# Probable glutamate dehydrogenase 3 (GSH3) in Arabidopsis thaliana

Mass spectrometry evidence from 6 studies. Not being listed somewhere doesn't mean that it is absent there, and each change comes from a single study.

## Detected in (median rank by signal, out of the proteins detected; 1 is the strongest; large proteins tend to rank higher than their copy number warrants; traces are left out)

• root	no. 1600 of 6600 (3 studies, 530 to 4200)
• seedling (Arabidopsis thaliana with Actinacidiphila bryophytorum)	no. 950 of 2400 (1 study)
• seedling (Arabidopsis thaliana with Actinacidiphila cocklensis)	no. 1000 of 2400 (1 study)
• whole plant	no. 2500 of 10000 (1 study)

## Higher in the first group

• nitrogen starvation vs control with nitrogen [Arabidopsis thaliana Col-0 plants]: 52x (n=4)
• nitrogen starvation vs control with nitrogen, in atg5 knockout [Arabidopsis thaliana plants]: 63x (n=4)
• nitrogen starvation vs control with nitrogen, in atg7 knockout [Arabidopsis thaliana plants]: 510x (n=4)
• nitrogen starvation vs control with nitrogen, in atg8 nine-gene mutant [Arabidopsis thaliana plants]: 71x (n=4)

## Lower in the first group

• 10 mM KNO3 vs 1 mM KNO3, in Col-0 wild type [roots of 11-day-old Arabidopsis thaliana seedlings]: 4.1x (n=4)
• 10 mM KNO3 vs 1 mM KNO3, in nlp7 mutant [roots of 11-day-old Arabidopsis thaliana seedlings]: 4.8x (n=4)